Title: GT4 – Glycosyltransferase in Glycine max [I1KN68]

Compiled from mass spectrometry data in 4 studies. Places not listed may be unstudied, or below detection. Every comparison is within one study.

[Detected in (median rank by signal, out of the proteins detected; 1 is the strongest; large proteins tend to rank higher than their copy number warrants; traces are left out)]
- radicle [rank 880 of 3100 (1 study)]
- root [rank 1300 of 5500 (1 study)]
- alternative protein food [rank 1900 of 4300 (1 study)]
- leaf [rank 2700 of 7200 (1 study)]